== Zea mays LOC542632, Glutathione S-transferase GST 27 ==

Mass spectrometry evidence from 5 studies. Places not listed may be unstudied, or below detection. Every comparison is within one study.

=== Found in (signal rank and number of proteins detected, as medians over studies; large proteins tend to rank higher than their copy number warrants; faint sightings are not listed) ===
leaf: no. 500 of 1500 (3 studies, 260 to 580)
leaf (Zea mays with Bipolaris maydis): no. 410 of 680 (1 study)

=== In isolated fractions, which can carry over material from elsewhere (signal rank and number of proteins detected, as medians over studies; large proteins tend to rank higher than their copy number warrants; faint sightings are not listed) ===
leaf, depleted of abundant proteins: no. 270 of 2100 (1 study)

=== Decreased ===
leaves of popcorn inbred line P2 (high nitrogen use efficiency) at V6 stage; low nitrogen (10% N) vs high nitrogen (100% N): 2× (n=3)
leaves of popcorn maize seedlings of the osmotic-tolerant inbred line 1824-2; PEG osmotic stress vs control in tolerant line: 4.2× (n=3)
leaves of popcorn maize seedlings of the osmotic-sensitive inbred line 1877-3; PEG osmotic stress vs control in sensitive line: 12× (n=3)